Drosophila melanogaster GatA, Glutamyl-tRNA(Gln) amidotransferase subunit A, mitochondrial

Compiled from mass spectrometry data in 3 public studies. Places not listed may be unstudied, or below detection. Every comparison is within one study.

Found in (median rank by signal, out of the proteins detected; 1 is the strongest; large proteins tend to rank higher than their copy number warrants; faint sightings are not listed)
  larva — no. 2900 of 5000 (1 study)
  prepupa — no. 3500 of 6900 (1 study)

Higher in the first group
  whole third instar Drosophila melanogaster larvae | heterozygous dilp1 mutation vs mtDNA mutator alone | 1.6x (n=4)
  Drosophila S2R+ cells | Fl(2)d knockdown vs lacZ control knockdown | quantified only in Fl(2)d knockdown (n=4)